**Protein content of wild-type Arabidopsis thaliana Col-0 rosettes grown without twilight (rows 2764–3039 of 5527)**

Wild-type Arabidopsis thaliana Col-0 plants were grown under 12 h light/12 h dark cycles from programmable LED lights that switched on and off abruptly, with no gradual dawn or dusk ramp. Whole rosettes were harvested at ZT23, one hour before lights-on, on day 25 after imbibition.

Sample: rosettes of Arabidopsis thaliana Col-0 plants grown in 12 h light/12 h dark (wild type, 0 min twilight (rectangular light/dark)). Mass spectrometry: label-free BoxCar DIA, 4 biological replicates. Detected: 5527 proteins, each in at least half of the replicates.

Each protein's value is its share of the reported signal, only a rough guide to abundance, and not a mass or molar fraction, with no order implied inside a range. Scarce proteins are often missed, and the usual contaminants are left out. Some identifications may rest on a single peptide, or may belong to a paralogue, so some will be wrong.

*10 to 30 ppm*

| gene or accession | accession | protein name |
| --- | --- | --- |
| ABCB29 | Q9LZB8 | ABC transporter B family member 29, chloroplastic |
| ADT1 | Q9SA96 | Arogenate dehydratase/prephenate dehydratase 1, chloroplastic |
| AER | Q39172 | NADPH-dependent oxidoreductase 2-alkenal reductase |
| AKR4C8 | O80944 | Aldo-keto reductase family 4 member C8 |
| ARL8B | Q93Y31 | ADP-ribosylation factor-like protein 8b |
| ASA2 | P32069 | Anthranilate synthase alpha subunit 2, chloroplastic |
| At1g01970 | Q9LPC4 | Pentatricopeptide repeat-containing protein At1g01970 |
| At1g02816 | AT1G02816 | pectinesterase (Protein of unknown function%2C DUF538) |
| At1g04340 | AT1G04340 | HR-like lesion-inducing protein-like protein |
| AT1G09850.1 | AT1G09850.1 | xylem bark cysteine peptidase 3 |
| At1g14650 | Q8RXF1 | Probable splicing factor 3A subunit 1 |
| At1g16790 | AT1G16790 | ribosomal protein-like protein |
| AT1G16820 | AT1G16820 | vacuolar ATP synthase catalytic subunit-related / V-ATPase-related / vacuolar proton pump-like protein |
| At1g18440 | Q8GW64 | Peptidyl-tRNA hydrolase, chloroplastic |
| AT1G19140.1 | AT1G19140.1 | ubiquinone biosynthesis COQ9-like protein |
| At1g22800 | O80543 | Putative methyltransferase At1g22800, mitochondrial |
| At1g26550 | AT1G26550 | FKBP-like peptidyl-prolyl cis-trans isomerase family protein |
| At1g27090 | AT1G27090 | glycine-rich protein |
| AT1G27385 | AT1G27385 | phosphoribosylformylglycinamidine synthase |
| At1g43190 | Q6ICX4 | Polypyrimidine tract-binding protein homolog 3 |
| At1g48440 | AT1G48440 | B-cell receptor-associated 31-like protein |
| AT1G48460 | AT1G48460 | tRNA-processing ribonuclease BN |
| AT1G49670.1 | AT1G49670.1 | ARP protein (REF) |
| AT1G50380 | AT1G50380 | Prolyl oligopeptidase family protein |
| At1g52360 | Q9C827 | Coatomer subunit beta'-2 |
| AT1G52730 | AT1G52730 | Transducin/WD40 repeat-like superfamily protein |
| At1g55890 | Q9LG23 | Small ribosomal subunit protein mS78 (rPPR3a) |
| At1g64760 | Q6NKW9 | Glucan endo-1,3-beta-glucosidase 8 |
| At1g65230 | AT1G65230 | transmembrane protein%2C putative (DUF2358) |
| AT1G66070 | AT1G66070 | Translation initiation factor eIF3 subunit |
| AT1G73650 | AT1G73650 | 3-oxo-5-alpha-steroid 4-dehydrogenase (DUF1295) |
| At1g75280 | P52577 | Isoflavone reductase homolog P3 |
| At1g77550 | AT1G77550 | tubulin-tyrosine ligase |
| AT1G78040 | AT1G78040 | Pollen Ole e 1 allergen and extensin family protein |
| At2g01410 | AT2G01410 | NHL domain-containing protein |
| At2g01600 | Q8LBH2 | Putative clathrin assembly protein At2g01600 |
| At2g02160 | Q9ZUM0 | Zinc finger CCCH domain-containing protein 17 |
| At2g03820 | AT2G03820 | nonsense-mediated mRNA decay NMD3 family protein |
| At2g22400 | AT2G22400 | S-adenosyl-L-methionine-dependent methyltransferases superfamily protein |
| At2g23390 | AT2G23390 | acyl-CoA |
| At2g24580 | Q9SJA7 | Probable sarcosine oxidase |
| At2g35450 | AT2G35450 | catalytic/ hydrolase |
| At2g36580 | AT2G36580 | Pyruvate kinase family protein |
| AT2G39670 | AT2G39670 | Radical SAM superfamily protein |
| At2g39960 | P58684 | Signal peptidase complex subunit 2 |
| At2g40600 | AT2G40600 | appr-1-p processing enzyme family protein |
| At2g40800 | AT2G40800 | import inner membrane translocase subunit |
| At2g43180 | AT2G43180 | Phosphoenolpyruvate carboxylase family protein |
| At2g43630 | AT2G43630 | nucleusenvelope protein |
| At2g45060 | AT2G45060 | alanine-tRNA ligase |
| AT2G46100 | AT2G46100 | Nuclear transport factor 2 (NTF2) family protein |
| At3g03100 | Q9M9M9 | Probable NADH dehydrogenase [ubiquinone] 1 alpha subcomplex subunit 12 |
| At3g07570 | Q0WRW8 | Cytochrome b561 and DOMON domain-containing protein At3g07570 |
| AT3G07720.1 | AT3G07720.1 | Galactose oxidase/kelch repeat superfamily protein |
| AT3G07810 | AT3G07810 | RNA-binding (RRM/RBD/RNP motifs) family protein |
| AT3G08890 | AT3G08890 | DUF538 family protein |
| At3g09210 | AT3G09210 | plastid transcriptionally active 13 |
| At3g09350 | AT3G09350 | Fes1A |
| At3g13560 | Q94CD8 | Glucan endo-1,3-beta-glucosidase 4 |
| At3g20230 | AT3G20230 | Ribosomal L18p/L5e family protein |
| AT3G45190 | AT3G45190 | SIT4 phosphatase-associated family protein |
| AT3G45740 | AT3G45740 | hydrolase family protein / HAD-superfamily protein |
| AT3G54760 | AT3G54760 | dentin sialophosphoprotein-like protein |
| AT3G56630.1 | AT3G56630.1 | cytochrome P450%2C family 94%2C subfamily D%2C polypeptide 2 |
| At3g58660 | AT3G58660 | Ribosomal protein L1p/L10e family |
| AT3G62110 | AT3G62110 | Pectin lyase-like superfamily protein |
| At3g63095 | AT3G63095 | Tetratricopeptide repeat (TPR)-like superfamily protein |
| At3g63260 | AT3G63260 | Protein kinase superfamily protein |
| At4g00165 | Q8RW93 | Putative lipid-binding protein At4g00165 |
| AT4G01290 | AT4G01290 | chorismate synthase |
| AT4G02850.1 | AT4G02850.1 | phenazine biosynthesis PhzC/PhzF family protein |
| AT4G13350 | AT4G13350 | NSP (nuclear shuttle protein)-interacting GTPase |
| AT4G19880 | AT4G19880 | Glutathione S-transferase family protein |
| At4g27640 | AT4G27640 | ARM repeat superfamily protein |
| At4g29480 | AT4G29480 | Mitochondrial ATP synthase subunit G protein |
| At4g30310 | AT4G30310 | FGGY family of carbohydrate kinase |
| At4g31140 | Q9M088 | Glucan endo-1,3-beta-glucosidase 5 |
| AT4G31340 | AT4G31340 | myosin heavy chain-like protein |
| AT4G32590 | AT4G32590 | 2Fe-2S ferredoxin-like superfamily protein |
| AT4G32900 | AT4G32900 | Peptidyl-tRNA hydrolase II (PTH2) family protein |
| At4g33500 | Q93V88 | Probable protein phosphatase 2C 62 |
| At4g38890 | Q9T0J6 | tRNA-dihydrouridine(47) synthase [NAD(P)(+)]-like |
| At4g39510 | AT4G39510 | cytochrome P450%2C family 96%2C subfamily A%2C polypeptide 12 |
| At5g01650 | AT5G01650 | Tautomerase/MIF superfamily protein |
| At5g05200 | Q9ASX5 | Uncharacterized aarF domain-containing protein kinase At5g05200, chloroplastic |
| At5g08300 | P68209 | Succinate--CoA ligase [ADP-forming] subunit alpha-1, mitochondrial |
| At5g10780 | AT5G10780 | ER membrane protein complex subunit-like protein |
| At5g11330 | AT5G11330 | FAD/NAD(P)-binding oxidoreductase family protein |
| At5g11810 | AT5G11810 | rhomboid family protein |
| At5g11900 | AT5G11900 | Translation initiation factor SUI1 family protein |
| At5g13720 | AT5G13720 | Uncharacterized protein At5g13720 |
| At5g14120 | AT5G14120 | Major facilitator superfamily protein |
| At5g14430 | Q8VZV7 | Probable methyltransferase PMT9 |
| AT5G16810 | AT5G16810 | Protein kinase superfamily protein |
| At5g19485 | AT5G19485 | transferases/nucleotidyltransferase |
| AT5G20060 | AT5G20060 | alpha/beta-Hydrolases superfamily protein |
| AT5G23600 | AT5G23600 | RNA 2'-phosphotransferase%2C Tpt1 / KptA family |
| AT5G37475 | AT5G37475 | Translation initiation factor eIF3 subunit |
| At5g38830 | B3LFA4 | Cysteine--tRNA ligase 2, cytoplasmic |
| AT5G42070.1 | AT5G42070.1 | hypothetical protein |
| AT5G46020.1 | AT5G46020.1 | 28 kDa heat/acid-stable phosphoprotein-like protein |
| At5g47540 | Q9FGK3 | Putative MO25-like protein At5g47540 |
| At5g48960 | AT5G48960 | HAD-superfamily hydrolase%2C subfamily IG%2C 5'-nucleotidase |
| At5g51830 | Q9FLH8 | Probable fructokinase-7 |
| At5g52420 | AT5G52420 | transmembrane protein |
| AT5G52580 | AT5G52580 | RabGAP/TBC domain-containing protein |
| At5g52780 | Q9LTD9 | Uncharacterized protein PAM68-like |
| AT5G53620 | AT5G53620 | RNA polymerase II degradation factor |
| AT5G57860.1 | AT5G57860.1 | Ubiquitin-like superfamily protein |
| At5g58090 | Q93Z08 | Glucan endo-1,3-beta-glucosidase 6 |
| AT5G59480 | AT5G59480 | Haloacid dehalogenase-like hydrolase (HAD) superfamily protein |
| AT5G62350.1 | AT5G62350.1 | Plant invertase/pectin methylesterase inhibitor superfamily protein |
| At5g66090 | AT5G66090 | cell wall integrity/stress response component |
| At5g66720 | Q9LVQ8 | Probable protein phosphatase 2C 80 |
| B''ALPHA | Q9XGR4 | Serine/threonine protein phosphatase 2A regulatory subunit B''alpha |
| B'ALPHA | O04375 | Serine/threonine protein phosphatase 2A 57 kDa regulatory subunit B' alpha isoform |
| BCAT5 | Q9FYA6 | Branched-chain-amino-acid aminotransferase 5, chloroplastic |
| BGAL6 | Q9FFN4 | Beta-galactosidase 6 |
| BGLU42 | Q9FIW4 | Beta-glucosidase 42 |
| BIG | Q9SRU2 | Auxin transport protein BIG |
| BSK1 | Q944A7 | Serine/threonine-protein kinase BSK1 |
| BSL2 | Q9SJF0 | Serine/threonine-protein phosphatase BSL2 |
| BT1 | Q9SUV1 | Adenine nucleotide transporter BT1, chloroplastic/mitochondrial |
| CALS9 | Q9SFU6 | Callose synthase 9 |
| CAM7/CAM6 | P59220 | Calmodulin-7 |
| CAT1 | Q96528 | Catalase-1 |
| CBP20 | Q9XFD1 | Nuclear cap-binding protein subunit 2 |
| CBSDUF1 | Q67XQ0 | DUF21 domain-containing protein At4g14240 |
| CCR1 | Q9S9N9 | Cinnamoyl-CoA reductase 1 |
| CCT6B | Q8L7N0 | T-complex protein 1 subunit zeta 2 |
| CDC73 | Q9LJ87 | Protein CDC73 homolog |
| CFM9 | Q9LT57 | CRM-domain containing factor CFM9, mitochondrial |
| CIB22 | Q945M1 | NADH dehydrogenase [ubiquinone] 1 beta subcomplex subunit 9 |
| CIPK26 | Q84VQ3 | CBL-interacting serine/threonine-protein kinase 26 |
| CKA4 | O64816 | Casein kinase II subunit alpha-4, chloroplastic |
| CLH1 | O22527 | Chlorophyllase-1 |
| CLO | Q9LNC5 | 110 kDa U5 small nuclear ribonucleoprotein component CLO |
| CLPP2 | Q9FN42 | ATP-dependent Clp protease proteolytic subunit 2, mitochondrial |
| CLSC5 | Q8RWB7 | Probable methyltransferase At1g29790 |
| CLT2 | A1L4X0 | Protein CLT2, chloroplastic |
| CML20 | O82659 | Probable calcium-binding protein CML20 |
| CPK21 | Q9ZSA2 | Calcium-dependent protein kinase 21 |
| CPSF73-I | Q9C952 | Cleavage and polyadenylation specificity factor subunit 3-I |
| CRRSP55 | Q9LV60 | Cysteine-rich repeat secretory protein 55 |
| CSN3 | Q8W575 | COP9 signalosome complex subunit 3 |
| CSY2 | Q9LXS6 | Citrate synthase 2, peroxisomal |
| CTL1 | Q9MA41 | Chitinase-like protein 1 |
| CUL1 | Q94AH6 | Cullin-1 |
| CXE4 | Q9FX93 | Probable carboxylesterase 4, mitochondrial |
| CXE7 | Q9ZQ91 | Probable carboxylesterase 7 |
| CYP22 | Q9ZVJ4 | Peptidyl-prolyl cis-trans isomerase CYP22 |
| CYP71B28 | Q9SAE3 | Cytochrome P450 71B28 |
| CYP76C1 | O64636 | Cytochrome P450 76C1 |
| CYS1 | Q945Q1 | Cysteine proteinase inhibitor 1 |
| CYTB5-D | Q9ZWT2 | Cytochrome B5 isoform D |
| DCR | Q9FF86 | BAHD acyltransferase DCR |
| DDB1A | Q9M0V3 | DNA damage-binding protein 1a |
| DEK4 | F4K4Y5 | DEK domain-containing chromatin-associated protein 4 |
| DJ1D | Q9M8R4 | Protein DJ-1 homolog D |
| DRT102 | Q05212 | DNA damage-repair/toleration protein DRT102 |
| ECR1 | O65041 | NEDD8-activating enzyme E1 catalytic subunit |
| EIF2A | Q9FE78 | Eukaryotic translation initiation factor 2 subunit alpha |
| ELF5A-3 | Q9C505 | Eukaryotic translation initiation factor 5A-3 |
| EMB2731 | Q9FG71 | ER membrane protein complex subunit 8/9 homolog |
| ERDJ2A | Q0WT48 | DnaJ protein ERDJ2A |
| ERF1-1 | Q39097 | Eukaryotic peptide chain release factor subunit 1-1 |
| EXL1 | Q9C6E4 | Protein EXORDIUM-like 1 |
| FAX1 | Q93V66 | Protein FATTY ACID EXPORT 1, chloroplastic |
| FIM1 | Q7G188 | Fimbrin-1 |
| FIP1 | Q9SE96 | GEM-like protein 1 |
| FLA16 | Q8RWC5 | Fasciclin-like arabinogalactan protein 16 |
| FLR1 | Q9LH52 | Leucine-rich repeat protein FLOR 1 |
| FLS1 | Q96330 | Flavonol synthase/flavanone 3-hydroxylase |
| FOLB1 | Q9SF23 | Dihydroneopterin aldolase 1 |
| FUC95A | Q8L7W8 | Alpha-L-fucosidase 2 |
| GALAK | Q8VYG2 | Galacturonokinase |
| GASA14 | Q9LFR3 | Gibberellin-regulated protein 14 |
| GGR | Q39108 | Heterodimeric geranylgeranyl pyrophosphate synthase small subunit, chloroplastic |
| GPAT8 | Q5XF03 | Probable glycerol-3-phosphate acyltransferase 8 |
| GRH1 | Q9ZR12 | GRR1-like protein 1 |
| GRXS15 | Q8LBK6 | Monothiol glutaredoxin-S15, mitochondrial |
| GRXS17 | Q9ZPH2 | Monothiol glutaredoxin-S17 |
| HCF164 | O23166 | Thioredoxin-like protein HCF164, chloroplastic |
| HIR2 | Q9CAR7 | Hypersensitive-induced response protein 2 |
| HPAT1 | Q8W4E6 | Hydroxyproline O-arabinosyltransferase 1 |
| HSP70-2 | P22954 | Heat shock 70 kDa protein 2 |
| IQD2 | Q93ZH7 | Protein IQ-DOMAIN 2 |
| ISS1 | Q9C969 | Aromatic aminotransferase ISS1 |
| JAL11 | Q5XF82 | Jacalin-related lectin 11 |
| KDSB | Q9C920 | 3-deoxy-manno-octulosonate cytidylyltransferase, mitochondrial |
| LEA14 | O03983 | Probable desiccation-related protein LEA14 |
| LOX1 | Q06327 | Linoleate 9S-lipoxygenase 1 |
| LPA2 | F4KDA6 | Protein LPA2 |
| LPAT2 | Q8LG50 | 1-acyl-sn-glycerol-3-phosphate acyltransferase 2 |
| LTD | Q8VY88 | Protein LHCP TRANSLOCATION DEFECT |
| MAP65-2 | Q8LEG3 | 65-kDa microtubule-associated protein 2 |
| MDC12.19 | Q6GKV1 | Protein GET4 |
| MDH2 | P57106 | Malate dehydrogenase 2, cytoplasmic |
| MENB | Q8GYN9 | 1,4-dihydroxy-2-naphthoyl-CoA synthase, peroxisomal |
| MFL1 | Q9FHX2 | Protein MITOFERRINLIKE 1, chloroplastic |
| MOR1 | Q94FN2 | Protein MOR1 |
| MSR2 | Q0WPA5 | Protein MANNAN SYNTHESIS-RELATED 2 |
| ndhD | P26288 | NAD(P)H-quinone oxidoreductase chain 4, chloroplastic |
| NEET | Q9FLI7 | CDGSH iron-sulfur domain-containing protein NEET |
| NHX2/NHX1 | Q56XP4 | Sodium/hydrogen exchanger 2 |
| NIA1 | P11832 | Nitrate reductase [NADH] 1 |
| NIFS1 | O49543 | Cysteine desulfurase, mitochondrial |
| NOA1 | Q66GP9 | NO-associated protein 1, chloroplastic/mitochondrial |
| NUP1 | Q9CAF4 | Nuclear pore complex protein NUP1 |
| OCP3 | Q8H0V5 | Protein OVEREXPRESSOR OF CATIONIC PEROXIDASE 3 |
| OST3B | Q9SYB5 | Probable dolichyl-diphosphooligosaccharide--protein glycosyltransferase subunit 3B |
| OTU5 | Q9LYC7 | OVARIAN TUMOR DOMAIN-containing deubiquitinating enzyme 5 |
| PAE12 | Q9SFF6 | Pectin acetylesterase 12 |
| PAO | Q9FYC2 | Pheophorbide a oxygenase, chloroplastic |
| PCBER1 | Q9T030 | Phenylcoumaran benzylic ether reductase 1 |
| PDAT1 | Q9FNA9 | Phospholipid:diacylglycerol acyltransferase 1 |
| PHB4 | Q9LK25 | Prohibitin-4, mitochondrial |
| PLDDELTA | Q9C5Y0 | Phospholipase D delta |
| PLSP1 | Q8H0W1 | Chloroplast processing peptidase |
| PMRT15 | Q8GWT4 | Protein arginine N-methyltransferase 1.5 |
| PP2AB2 | Q39247 | Serine/threonine protein phosphatase 2A 55 kDa regulatory subunit B beta isoform |
| PRA1B4 | O80915 | PRA1 family protein B4 |
| PRMT13 | Q84W92 | Probable histone-arginine methyltransferase 1.3 |
| PSB27-2 | Q9ZVZ9 | Photosystem II D1 precursor processing protein PSB27-H2, chloroplastic |
| PUR7 | P38025 | Phosphoribosylaminoimidazole-succinocarboxamide synthase, chloroplastic |
| PUX10 | Q9M0N1 | Plant UBX domain-containing protein 10 |
| QPT | Q9ZU32 | Nicotinate-nucleotide pyrophosphorylase [carboxylating], chloroplastic |
| RABE1D | Q9LZD4 | Ras-related protein RABE1d |
| RAD23D | Q84L30 | Ubiquitin receptor RAD23d |
| RALF23/RALFL33 | Q9LUS7 | Rapid alkalinization factor 23 |
| RBCX2 | Q8L9X2 | Chaperonin-like RbcX protein 2, chloroplastic |
| RBP47C | Q9SX79 | Polyadenylate-binding protein RBP47C |
| RBSK | A1A6H3 | Ribokinase |
| RBX1A | Q940X7 | RING-box protein 1a |
| RD21B | Q9FMH8 | Probable cysteine protease RD21B |
| RD29A | Q06738 | Low-temperature-induced 78 kDa protein |
| REIL1 | Q8H1G5 | Cytoplasmic 60S subunit biogenesis factor REI1 homolog 1 |
| REM19 | Q9XIB5 | B3 domain-containing protein REM19 |
| RIN1 | Q9FMR9 | RuvB-like protein 1 |
| RKL1 | Q9LP77 | Probable inactive receptor kinase At1g48480 |
| RPI4 | Q9FI13 | Probable ribose-5-phosphate isomerase 4, chloroplastic |
| RPP3A | Q9SVZ6 | Large ribosomal subunit protein P3z |
| RPP8 | Q8W4J9 | Disease resistance protein RPP8 |
| RTNLB5 | O82352 | Reticulon-like protein B5 |
| S1FA2/S1FA1 | Q42337 | DNA-binding protein S1FA2 |
| SBT1.2 | O64495 | Subtilisin-like protease SBT1.2 |
| SCAMP4 | Q9C6X2 | Secretory carrier-associated membrane protein 4 |
| SEC13A | Q9SRI1 | Protein transport protein SEC13 homolog A |
| SKL2 | O82290 | Probable inactive shikimate kinase like 2, chloroplastic |
| SOT11 | Q8RV79 | Cytosolic sulfotransferase 11 |
| SPS4 | F4JLK2 | Sucrose-phosphate synthase 4 |
| SQD1 | O48917 | UDP-sulfoquinovose synthase, chloroplastic |
| SR34 | O22315 | Serine/arginine-rich-splicing factor SR34 |
| SRC2 | O04023 | Protein SRC2 homolog |
| STR2 | Q24JL3 | Thiosulfate/3-mercaptopyruvate sulfurtransferase 2 |
| STT3B | Q9FX21 | Dolichyl-diphosphooligosaccharide--protein glycosyltransferase subunit STT3B |
| TFCB | Q67Z52 | Tubulin-folding cofactor B |
| TGD4 | Q9M903 | Protein TRIGALACTOSYLDIACYLGLYCEROL 4, chloroplastic |
| TIF3K1 | Q9SZA3 | Eukaryotic translation initiation factor 3 subunit K |
| TMN1 | Q940G0 | Transmembrane 9 superfamily member 1 |
| TPK1 | B9DGU7 | Thiamine pyrophosphokinase 1 |
| TRX4 | Q39239 | Thioredoxin H4 |
| TRX5 | Q39241 | Thioredoxin H5 |
| U2AF65A | O23212 | Splicing factor U2af large subunit A |
| UGT76C2 | Q9FIA0 | UDP-glycosyltransferase 76C2 |
| UGT79B2 | Q9T080 | UDP-glycosyltransferase 79B2 |
| UPL2 | Q8H0T4 | E3 ubiquitin-protein ligase UPL2 |
| UPL3 | Q6WWW4 | E3 ubiquitin-protein ligase UPL3 |
| UROS | O48721 | Uroporphyrinogen-III synthase, chloroplastic |
| VIP3 | Q9SZQ5 | WD repeat-containing protein VIP3 |
| VPS26B | Q9T091 | Vacuolar protein sorting-associated protein 26B |
| VPS51 | Q0WQ75 | Vacuolar protein sorting-associated protein 51 homolog |
| VPS53 | Q0WQF4 | Vacuolar protein sorting-associated protein 53 A |
| WCRKC1 | Q9FG36 | Thioredoxin-like 3-1, chloroplastic |
| WLIM2B | Q9M047 | LIM domain-containing protein WLIM2b |
| XK1 | Q8L794 | D-ribulose kinase |